Ovis aries JEQ12_017772 (Tubulin-specific chaperone A)

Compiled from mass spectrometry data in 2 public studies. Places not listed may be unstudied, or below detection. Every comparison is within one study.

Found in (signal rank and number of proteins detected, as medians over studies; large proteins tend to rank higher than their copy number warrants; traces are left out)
* liver; no. 890 of 4800 (1 study)

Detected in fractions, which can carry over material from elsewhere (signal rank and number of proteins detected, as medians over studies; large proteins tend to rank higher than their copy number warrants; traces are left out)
* amniotic epithelial cells, microvesicle-depleted culture medium; no. 420 of 2100 (1 study)
* amniotic epithelial cells, culture medium; no. 670 of 2400 (1 study)